Title: LMXM_20_1180 (Calpain-like cysteine peptidase), Leishmania mexicana

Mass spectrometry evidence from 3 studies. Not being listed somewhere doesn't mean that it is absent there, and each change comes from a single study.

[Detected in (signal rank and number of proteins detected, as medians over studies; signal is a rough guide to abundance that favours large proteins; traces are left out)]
• cultured cells  #100 of 500 (1 study)

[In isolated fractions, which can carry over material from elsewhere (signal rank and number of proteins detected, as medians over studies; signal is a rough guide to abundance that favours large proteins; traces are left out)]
• metacyclic promastigotes, flagella (Leishmania amazonensis with Leishmania mexicana with Leishmania infantum)  #200 of 9100 (1 study)

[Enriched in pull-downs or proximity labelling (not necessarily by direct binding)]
• live Leishmania mexicana promastigotes, streptavidin pull-down after click-chemistry labelling; probe 2 pull-down vs DMSO no-probe control: 2.3-fold (n=2)